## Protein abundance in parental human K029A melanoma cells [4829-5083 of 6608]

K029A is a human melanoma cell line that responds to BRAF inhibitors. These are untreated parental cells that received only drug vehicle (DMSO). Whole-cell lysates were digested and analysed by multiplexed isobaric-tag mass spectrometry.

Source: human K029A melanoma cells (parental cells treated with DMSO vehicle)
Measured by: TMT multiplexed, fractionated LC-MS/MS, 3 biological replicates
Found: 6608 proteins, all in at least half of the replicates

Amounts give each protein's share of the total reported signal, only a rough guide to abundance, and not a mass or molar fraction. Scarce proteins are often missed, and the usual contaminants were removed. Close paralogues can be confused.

| rank | gene name | protein name | share (ppm) |
| --- | --- | --- | --- |
| 4829 | LRATD2 | Protein LRATD2 | 43 |
| 4830 | TAOK2 | Serine/threonine-protein kinase TAO2 | 43 |
| 4831 | SDHAF3 | Succinate dehydrogenase assembly factor 3, mitochondrial | 43 |
| 4832 | CYB5B | Cytochrome b5 type B | 43 |
| 4833 | SLC37A4 | Glucose-6-phosphate exchanger SLC37A4 | 43 |
| 4834 | CWC15 | Spliceosome-associated protein CWC15 homolog | 43 |
| 4835 | LRCH1 | Leucine-rich repeat and calponin homology domain-containing protein 1 | 43 |
| 4836 | PURA | Transcriptional activator protein Pur-alpha | 42 |
| 4837 | TMEM11 | Transmembrane protein 11, mitochondrial | 42 |
| 4838 | TP53 | Cellular tumor antigen p53 | 42 |
| 4839 | GLRX | Glutaredoxin-1 | 42 |
| 4840 | RPS28 | Small ribosomal subunit protein eS28 | 42 |
| 4841 | SUMO1 | Small ubiquitin-related modifier 1 | 42 |
| 4842 | HROB | Homologous recombination OB-fold protein | 42 |
| 4843 | NDUFA8 | NADH dehydrogenase [ubiquinone] 1 alpha subcomplex subunit 8 | 42 |
| 4844 | CST3 | Cystatin-C | 42 |
| 4845 | CERK | Ceramide kinase | 42 |
| 4846 | ATG5 | Autophagy protein 5 | 42 |
| 4847 | MPHOSPH8 | M-phase phosphoprotein 8 | 42 |
| 4848 | GMEB1 | Glucocorticoid modulatory element-binding protein 1 | 42 |
| 4849 | ATL3 | Atlastin-3 | 42 |
| 4850 | NUDT19 | Acyl-coenzyme A diphosphatase NUDT19 | 42 |
| 4851 | CDC25C | M-phase inducer phosphatase 3 | 42 |
| 4852 | INO80C | INO80 complex subunit C | 42 |
| 4853 | PPP2R5C | Serine/threonine-protein phosphatase 2A 56 kDa regulatory subunit gamma isoform | 42 |
| 4854 | ISG20 | Interferon-stimulated gene 20 kDa protein | 42 |
| 4855 | C1QBP | Complement component 1 Q subcomponent-binding protein, mitochondrial | 42 |
| 4856 | SRM | Spermidine synthase | 42 |
| 4857 | INTS4 | Integrator complex subunit 4 | 42 |
| 4858 | USF2 | Upstream stimulatory factor 2 | 42 |
| 4859 | MRPL23 | Large ribosomal subunit protein uL23m | 42 |
| 4860 | AHDC1 | Transcription factor Gibbin | 42 |
| 4861 | PTMS | Parathymosin | 42 |
| 4862 | ANKRD46 | Ankyrin repeat domain-containing protein 46 | 42 |
| 4863 | TXNL4A | Thioredoxin-like protein 4A | 42 |
| 4864 | COQ3 | Ubiquinone biosynthesis O-methyltransferase, mitochondrial | 42 |
| 4865 | SPIN1 | Spindlin-1 | 42 |
| 4866 | DIS3L | DIS3-like exonuclease 1 | 42 |
| 4867 | BABAM2 | BRISC and BRCA1-A complex member 2 | 42 |
| 4868 | LAMTOR3 | Ragulator complex protein LAMTOR3 | 42 |
| 4869 | L3MBTL2 | Lethal(3)malignant brain tumor-like protein 2 | 42 |
| 4870 | ELF2 | ETS-related transcription factor Elf-2 | 42 |
| 4871 | GNAQ | Guanine nucleotide-binding protein G(q) subunit alpha | 42 |
| 4872 | C16orf87 | UPF0547 protein C16orf87 | 42 |
| 4873 | IL16 | Pro-interleukin-16 | 42 |
| 4874 | C1orf122 | Uncharacterized protein C1orf122 | 42 |
| 4875 | SEC24D | Protein transport protein Sec24D | 42 |
| 4876 | ACAP3 | Arf-GAP with coiled-coil, ANK repeat and PH domain-containing protein 3 | 42 |
| 4877 | NPHP3 | Nephrocystin-3 | 42 |
| 4878 | MUL1 | Mitochondrial ubiquitin ligase activator of NFKB 1 | 42 |
| 4879 | SLC12A9 | Solute carrier family 12 member 9 | 42 |
| 4880 | GCSH | Glycine cleavage system H protein, mitochondrial | 42 |
| 4881 | ZNF148 | Zinc finger protein 148 | 42 |
| 4882 | TRMT61B | tRNA (adenine(58)-N(1))-methyltransferase, mitochondrial | 42 |
| 4883 | DCAKD | Dephospho-CoA kinase domain-containing protein | 42 |
| 4884 | CAPN15 | Calpain-15 | 42 |
| 4885 | CRTC1 | CREB-regulated transcription coactivator 1 | 42 |
| 4886 | COX15 | Heme A synthase COX15 | 42 |
| 4887 | PTTG2 | Securin-2 | 41 |
| 4888 | NFATC2IP | NFATC2-interacting protein | 41 |
| 4889 | MADD | MAP kinase-activating death domain protein | 41 |
| 4890 | MINDY2 | Ubiquitin carboxyl-terminal hydrolase MINDY-2 | 41 |
| 4891 | COMMD7 | COMM domain-containing protein 7 | 41 |
| 4892 | FANCA | Fanconi anemia group A protein | 41 |
| 4893 | ADGRA3 | Adhesion G protein-coupled receptor A3 | 41 |
| 4894 | PTPRJ | Receptor-type tyrosine-protein phosphatase eta | 41 |
| 4895 | EEF1AKMT4-ECE2 | EEF1AKMT4-ECE2 readthrough transcript protein | 41 |
| 4896 | MCEE | Methylmalonyl-CoA epimerase, mitochondrial | 41 |
| 4897 | PARP2 | Poly [ADP-ribose] polymerase 2 | 41 |
| 4898 | SAR1A | Small COPII coat GTPase SAR1A | 41 |
| 4899 | HSPA14 | Heat shock 70 kDa protein 14 | 41 |
| 4900 | TBC1D22A | TBC1 domain family member 22A | 41 |
| 4901 | GUF1 | Translation factor GUF1, mitochondrial | 41 |
| 4902 | BUB1 | Mitotic checkpoint serine/threonine-protein kinase BUB1 | 41 |
| 4903 | INTS6L | DEAD/H (Asp-Glu-Ala-Asp/His) box polypeptide 26B, isoform CRA_b | 41 |
| 4904 | VTI1A | Vesicle transport through interaction with t-SNAREs homolog 1A | 41 |
| 4905 | MRTFB | Myocardin-related transcription factor B | 41 |
| 4906 | NDUFB3 | NADH dehydrogenase [ubiquinone] 1 beta subcomplex subunit 3 | 41 |
| 4907 | BCL7B | B-cell CLL/lymphoma 7 protein family member B | 41 |
| 4908 | LARP1B | La-related protein 1B | 41 |
| 4909 | MRPS24 | Small ribosomal subunit protein uS3m | 41 |
| 4910 | CCDC117 | Coiled-coil domain-containing protein 117 | 41 |
| 4911 | SUMF2 | Inactive C-alpha-formylglycine-generating enzyme 2 | 41 |
| 4912 | ANKRD13C | Ankyrin repeat domain-containing protein 13C | 41 |
| 4913 | ZNF516 | Zinc finger protein 516 | 41 |
| 4914 | RBM7 | RNA binding motif protein 7, isoform CRA_c | 41 |
| 4915 | SDF2 | Stromal cell-derived factor 2 | 41 |
| 4916 | AJUBA | LIM domain-containing protein ajuba | 41 |
| 4917 | CNOT11 | CCR4-NOT transcription complex subunit 11 | 41 |
| 4918 | PPAN-P2RY11 | HCG2039996 | 41 |
| 4919 | NT5DC3 | 5'-nucleotidase domain-containing protein 3 | 41 |
| 4920 | JMJD4 | 2-oxoglutarate and iron-dependent oxygenase JMJD4 | 41 |
| 4921 | TRIP6 | Thyroid receptor-interacting protein 6 | 41 |
| 4922 | OXA1L | Mitochondrial inner membrane protein OXA1L | 41 |
| 4923 | NBEAL2 | Neurobeachin-like protein 2 | 41 |
| 4924 | MLYCD | Malonyl-CoA decarboxylase, mitochondrial | 41 |
| 4925 | NFIX | Nuclear factor 1 X-type | 41 |
| 4926 | MRPL14 | Large ribosomal subunit protein uL14m | 41 |
| 4927 | MAP3K7 | Mitogen-activated protein kinase kinase kinase 7 | 41 |
| 4928 | DGKA | Diacylglycerol kinase alpha | 41 |
| 4929 | MPHOSPH6 | M-phase phosphoprotein 6 | 40 |
| 4930 | NLRX1 | NLR family member X1 | 40 |
| 4931 | LRIF1 | Ligand-dependent nuclear receptor-interacting factor 1 | 40 |
| 4932 | CDAN1 | Codanin-1 | 40 |
| 4933 | VAV2 | Guanine nucleotide exchange factor VAV2 | 40 |
| 4934 | SSH2 | Protein phosphatase Slingshot homolog 2 | 40 |
| 4935 | RELB | Transcription factor RelB | 40 |
| 4936 | TCF3 | Transcription factor E2-alpha | 40 |
| 4937 | DHX35 | Probable ATP-dependent RNA helicase DHX35 | 40 |
| 4938 | PLEKHF1 | Pleckstrin homology domain-containing family F member 1 | 40 |
| 4939 | TRAK2 | Trafficking kinesin-binding protein 2 | 40 |
| 4940 | GID8 | Glucose-induced degradation protein 8 homolog | 40 |
| 4941 | MRPS7 | 28S ribosomal protein S7, mitochondrial | 40 |
| 4942 | TRMT61A | tRNA (adenine(58)-N(1))-methyltransferase catalytic subunit TRMT61A | 40 |
| 4943 | CTNNAL1 | Alpha-catulin | 40 |
| 4944 | RPL37 | Large ribosomal subunit protein eL37 | 40 |
| 4945 | ANXA1 | Annexin A1 | 40 |
| 4946 | DTD1 | D-aminoacyl-tRNA deacylase 1 | 40 |
| 4947 | NOTCH1 | Neurogenic locus notch homolog protein 1 | 40 |
| 4948 | FAM234A | Protein FAM234A | 40 |
| 4949 | STARD7 | StAR-related lipid transfer protein 7, mitochondrial | 40 |
| 4950 | SYNJ2 | Synaptojanin-2 | 40 |
| 4951 | RAD18 | E3 ubiquitin-protein ligase RAD18 | 40 |
| 4952 | MLST8 | Target of rapamycin complex subunit LST8 | 40 |
| 4953 | TMED1 | Transmembrane emp24 domain-containing protein 1 | 40 |
| 4954 | RRAS | Ras-related protein R-Ras | 40 |
| 4955 | MIF | Macrophage migration inhibitory factor | 40 |
| 4956 | HOXC4 | Homeobox protein Hox-C4 | 40 |
| 4957 | TRAPPC2L | Trafficking protein particle complex subunit 2-like protein | 40 |
| 4958 | L3MBTL3 | Lethal(3)malignant brain tumor-like protein 3 | 40 |
| 4959 | PLCH1 | 1-phosphatidylinositol 4,5-bisphosphate phosphodiesterase eta-1 | 40 |
| 4960 | MBP | Myelin basic protein | 40 |
| 4961 | MT1X | Metallothionein-1X | 40 |
| 4962 | ITGA5 | Integrin alpha-5 | 40 |
| 4963 | WDR76 | WD repeat-containing protein 76 | 39 |
| 4964 | CTBP1 | C-terminal-binding protein 1 | 39 |
| 4965 | ALDH3A2 | Aldehyde dehydrogenase family 3 member A2 | 39 |
| 4966 | PFDN4 | Prefoldin subunit 4 | 39 |
| 4967 | RBSN | Rabenosyn-5 | 39 |
| 4968 | SLC6A15 | Sodium-dependent neutral amino acid transporter B(0)AT2 | 39 |
| 4969 | NEU1 | Sialidase-1 | 39 |
| 4970 | SLC25A11 | Mitochondrial 2-oxoglutarate/malate carrier protein | 39 |
| 4971 | GLMN | Glomulin | 39 |
| 4972 | SIKE1 | Suppressor of IKBKE 1 | 39 |
| 4973 | UBA5 | Ubiquitin-like modifier-activating enzyme 5 | 39 |
| 4974 | TSPYL1 | Testis-specific Y-encoded-like protein 1 | 39 |
| 4975 | TFAP2A | Transcription factor AP-2 alpha (Activating enhancer binding protein 2 alpha), isoform CRA_c | 39 |
| 4976 | RWDD4 | RWD domain-containing protein 4 | 39 |
| 4977 | LSM7 | U6 snRNA-associated Sm-like protein LSm7 | 39 |
| 4978 | UBE2F | NEDD8-conjugating enzyme UBE2F | 39 |
| 4979 | TRIM41 | E3 ubiquitin-protein ligase TRIM41 | 39 |
| 4980 | ZMIZ1 | Zinc finger MIZ domain-containing protein 1 | 39 |
| 4981 | TBC1D20 | TBC1 domain family member 20 | 39 |
| 4982 | GABARAPL2 | Gamma-aminobutyric acid receptor-associated protein-like 2 | 39 |
| 4983 | WDFY2 | WD repeat and FYVE domain-containing protein 2 | 39 |
| 4984 | TACC2 | Transforming acidic coiled-coil-containing protein 2 | 39 |
| 4985 | CADPS2 | Calcium-dependent secretion activator 2 | 39 |
| 4986 | NDUFS7 | NADH dehydrogenase [ubiquinone] iron-sulfur protein 7, mitochondrial | 39 |
| 4987 | TAF3 | Transcription initiation factor TFIID subunit 3 | 39 |
| 4988 | HSF1 | Heat shock factor protein 1 | 39 |
| 4989 | POLL | DNA polymerase lambda | 39 |
| 4990 | SLC11A2 | Natural resistance-associated macrophage protein 2 | 39 |
| 4991 | NAB1 | NGFI-A-binding protein 1 | 39 |
| 4992 | BUD13 | BUD13 homolog | 39 |
| 4993 | MPZL1 | Myelin protein zero-like protein 1 | 39 |
| 4994 | CGN | Cingulin | 39 |
| 4995 | TMEM63A | Mechanosensitive cation channel TMEM63A | 39 |
| 4996 | TIMM9 | Mitochondrial import inner membrane translocase subunit Tim9 | 39 |
| 4997 | ASNSD1 | Asparagine synthetase domain-containing protein 1 | 38 |
| 4998 | FBXL6 | F-box/LRR-repeat protein 6 | 38 |
| 4999 | EPB41L1 | Band 4.1-like protein 1 | 38 |
| 5000 | TRIM56 | E3 ubiquitin-protein ligase TRIM56 | 38 |
| 5001 | MB21D2 | Nucleotidyltransferase MB21D2 | 38 |
| 5002 | DENND4A | C-myc promoter-binding protein | 38 |
| 5003 | FBXO7 | F-box only protein 7 | 38 |
| 5004 | DAAM1 | Disheveled-associated activator of morphogenesis 1 | 38 |
| 5005 | RAB4B | Ras-related protein Rab-4B | 38 |
| 5006 | FAM32A | Protein FAM32A | 38 |
| 5007 | YIF1B | Protein YIF1B | 38 |
| 5008 | MNAT1 | CDK-activating kinase assembly factor MAT1 | 38 |
| 5009 | IFI27L2 | Interferon alpha-inducible protein 27-like protein 2 | 38 |
| 5010 | DEPDC7 | DEP domain-containing protein 7 | 38 |
| 5011 | L2HGDH | L-2-hydroxyglutarate dehydrogenase, mitochondrial | 38 |
| 5012 | GSTM3 | Glutathione S-transferase Mu 3 | 38 |
| 5013 | MAST4 | Microtubule-associated serine/threonine-protein kinase 4 | 38 |
| 5014 | H1-1 | Histone H1.1 | 38 |
| 5015 | GLCE | D-glucuronyl C5-epimerase | 38 |
| 5016 | NTAN1 | Protein N-terminal asparagine amidohydrolase | 38 |
| 5017 | NPRL2 | GATOR1 complex protein NPRL2 | 38 |
| 5018 | CDKN2AIPNL | CDKN2AIP N-terminal-like protein | 38 |
| 5019 | VTI1B | Vesicle transport through interaction with t-SNAREs homolog 1B | 38 |
| 5020 | AP2S1 | AP complex subunit sigma | 38 |
| 5021 | PARP12 | Protein mono-ADP-ribosyltransferase PARP12 | 38 |
| 5022 | GRK2 | Beta-adrenergic receptor kinase 1 | 38 |
| 5023 | SRXN1 | Sulfiredoxin-1 | 38 |
| 5024 | TGM2 | Protein-glutamine gamma-glutamyltransferase 2 | 38 |
| 5025 | INPP5K | Inositol polyphosphate 5-phosphatase K | 38 |
| 5026 | AMOTL2 | Angiomotin-like protein 2 | 38 |
| 5027 | WDR4 | tRNA (guanine-N(7)-)-methyltransferase non-catalytic subunit WDR4 | 38 |
| 5028 | AMOTL1 | Angiomotin-like protein 1 | 38 |
| 5029 | TMCO1 | Calcium load-activated calcium channel | 38 |
| 5030 | SETD3 | Actin-histidine N-methyltransferase | 38 |
| 5031 | LZTR1 | Leucine-zipper-like transcriptional regulator 1 | 38 |
| 5032 | ILRUN | Protein ILRUN | 38 |
| 5033 | PRKCE | Protein kinase C epsilon type | 38 |
| 5034 | COMMD10 | COMM domain-containing protein 10 | 38 |
| 5035 | URGCP | Up-regulator of cell proliferation | 38 |
| 5036 | MRPS25 | Small ribosomal subunit protein mS25 | 38 |
| 5037 | NGRN | Neugrin | 38 |
| 5038 | SOS1 | Son of sevenless homolog 1 | 38 |
| 5039 | SAP30 | Histone deacetylase complex subunit SAP30 | 38 |
| 5040 | TST | Thiosulfate sulfurtransferase | 38 |
| 5041 | YOD1 | Ubiquitin thioesterase OTU1 | 38 |
| 5042 | LXN | Latexin | 38 |
| 5043 | SARS2 | Serine--tRNA ligase, mitochondrial | 38 |
| 5044 | RAB3A | Ras-related protein Rab-3A | 38 |
| 5045 | NXT2 | NTF2-related export protein 2 | 38 |
| 5046 | TBCEL | Tubulin-specific chaperone cofactor E-like protein | 38 |
| 5047 | TRIM44 | Tripartite motif-containing protein 44 | 38 |
| 5048 | XXYLT1 | Xyloside xylosyltransferase 1 | 37 |
| 5049 | CRIPT | Cysteine-rich PDZ-binding protein | 37 |
| 5050 | GPR108 | Protein GPR108 | 37 |
| 5051 | FBXL20 | F-box and leucine-rich repeat protein 20, isoform CRA_a | 37 |
| 5052 | NMNAT1 | Nicotinamide/nicotinic acid mononucleotide adenylyltransferase 1 | 37 |
| 5053 | ZNF281 | Zinc finger protein 281 | 37 |
| 5054 | RNF216 | E3 ubiquitin-protein ligase RNF216 | 37 |
| 5055 | NCALD | Neurocalcin-delta | 37 |
| 5056 | RERE | Arginine-glutamic acid dipeptide repeats protein | 37 |
| 5057 | WHAMM | WASP homolog-associated protein with actin, membranes and microtubules | 37 |
| 5058 | MRI1 | Methylthioribose-1-phosphate isomerase | 37 |
| 5059 | TNK2 | Activated CDC42 kinase 1 | 37 |
| 5060 | COQ8A | Atypical kinase COQ8A, mitochondrial | 37 |
| 5061 | Mgu | Uroporphyrinogen-III synthase | 37 |
| 5062 | MRPL32 | Large ribosomal subunit protein bL32m | 37 |
| 5063 | UBN1 | Ubinuclein-1 | 37 |
| 5064 | USP3 | Ubiquitin carboxyl-terminal hydrolase 3 | 37 |
| 5065 | TMEM263 | Transmembrane protein 263 | 37 |
| 5066 | ITPK1 | Inositol-tetrakisphosphate 1-kinase | 37 |
| 5067 | TSR3 | 18S rRNA aminocarboxypropyltransferase | 37 |
| 5068 | SFN | 14-3-3 protein sigma | 37 |
| 5069 | ESS2 | Splicing factor ESS-2 homolog | 37 |
| 5070 | NAA16 | N-alpha-acetyltransferase 16, NatA auxiliary subunit | 37 |
| 5071 | RILPL1 | RILP-like protein 1 | 37 |
| 5072 | PPP2R5B | Serine/threonine-protein phosphatase 2A 56 kDa regulatory subunit beta isoform | 37 |
| 5073 | MED25 | Mediator of RNA polymerase II transcription subunit 25 | 37 |
| 5074 | TMEM63B | Mechanosensitive cation channel TMEM63B | 37 |
| 5075 | UNC93B1 | Protein unc-93 homolog B1 | 37 |
| 5076 | SLC19A2 | Thiamine transporter 1 | 37 |
| 5077 | AGPAT5 | 1-acyl-sn-glycerol-3-phosphate acyltransferase epsilon | 37 |
| 5078 | SLC16A1 | Monocarboxylate transporter 1 | 36 |
| 5079 | SLC12A4 | Solute carrier family 12 member 4 | 36 |
| 5080 | CYB5R4 | Cytochrome b5 reductase 4 | 36 |
| 5081 | EPDR1 | Mammalian ependymin-related protein 1 | 36 |
| 5082 | EXOSC1 | Exosome complex component CSL4 | 36 |
| 5083 | NDUFA5 | NADH dehydrogenase [ubiquinone] 1 alpha subcomplex subunit 5 | 36 |